**Bos taurus SH3GLB2, Endophilin-B2 [Q08DK5]**

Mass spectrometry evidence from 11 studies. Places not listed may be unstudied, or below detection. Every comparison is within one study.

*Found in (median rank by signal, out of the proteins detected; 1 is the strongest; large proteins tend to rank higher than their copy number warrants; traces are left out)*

* testis  #120 of 4400 (1 study)
* cerebral cortex  #270 of 1200 (1 study)
* arcuate nucleus  #740 of 4300 (1 study)
* anterior pituitary  #1000 of 3800 (1 study)
* kidney  #1500 of 5200 (1 study)
* MDBK cells  #1500 of 3100 (1 study)
* MDBK cells (Bos taurus with Caprine alphaherpesvirus 1)  #1500 of 3100 (1 study)
* granulosa cells  #1900 of 4100 (1 study)
* submandibular gland  #1900 of 3100 (1 study)
* rumen epithelium  #2000 of 3000 (1 study)
* myoblasts  #2900 of 4800 (1 study)

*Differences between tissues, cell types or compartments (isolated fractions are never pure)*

* Bos taurus decellularized extracellular matrix; endometrium vs oviduct: 1.6-fold lower (n=10)